## Mitochondrial 54S ribosomal protein YmL22 (orf19.10875), Candida albicans [A0A1D8PLT6]

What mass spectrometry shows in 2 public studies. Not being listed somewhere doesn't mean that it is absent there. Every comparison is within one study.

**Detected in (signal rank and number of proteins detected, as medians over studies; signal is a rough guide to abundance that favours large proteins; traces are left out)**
cultured cells; no. 810 of 3300 (1 study)
bone marrow-derived macrophages (Mus musculus with Candida albicans); no. 4500 of 9300 (1 study)

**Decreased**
Lee medium vs YNB minimal medium [Candida albicans SC5314 cells]: 1.9-fold (n=4)